Title: DCK2 (Deoxycytidine kinase 2) in Gallus gallus

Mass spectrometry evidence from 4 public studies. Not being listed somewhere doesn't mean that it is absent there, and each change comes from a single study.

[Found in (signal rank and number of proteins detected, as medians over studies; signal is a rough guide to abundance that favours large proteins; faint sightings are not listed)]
- DT40 cells  no. 1800 of 6100 (1 study)
- DF-1 cells (Gallus gallus with Infectious bursal disease virus)  no. 1900 of 2900 (1 study)
- bursa of Fabricius (Gallus gallus with Reticuloendotheliosis virus)  no. 3300 of 5600 (1 study)

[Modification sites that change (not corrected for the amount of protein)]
- S19 phosphorylation (Q5ZJM7): cold storage at 16 °C for 1 day vs fresh [chicken embryos (blastoderm)]: 1.3x higher (n=3)